Kryptolebias marmoratus XP_017275021.1 fatty acid-binding protein, heart-like

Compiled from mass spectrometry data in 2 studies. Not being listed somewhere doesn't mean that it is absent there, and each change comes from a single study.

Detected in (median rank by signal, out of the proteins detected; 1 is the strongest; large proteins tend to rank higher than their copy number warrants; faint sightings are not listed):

gonad [#42 of 370 (1 study)]
liver [#220 of 800 (1 study)]
brain [#270 of 810 (1 study)]
forebrain [#680 of 1200 (1 study)]